## Synaptotagmin binding cytoplasmic RNA interacting protein (SYNCRIP), Oryctolagus cuniculus

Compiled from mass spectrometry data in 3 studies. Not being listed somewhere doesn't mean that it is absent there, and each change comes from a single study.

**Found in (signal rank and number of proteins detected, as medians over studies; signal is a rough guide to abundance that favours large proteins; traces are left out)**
- liver (Oryctolagus cuniculus with Rabbit haemorrhagic disease virus)  #180 of 1200 (1 study)
- liver  #180 of 1100 (1 study)
- heart left ventricle  #510 of 4300 (1 study)

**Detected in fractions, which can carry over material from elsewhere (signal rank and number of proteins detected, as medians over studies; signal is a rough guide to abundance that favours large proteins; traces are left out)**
- brain, extracellular vesicles  #450 of 1600 (1 study)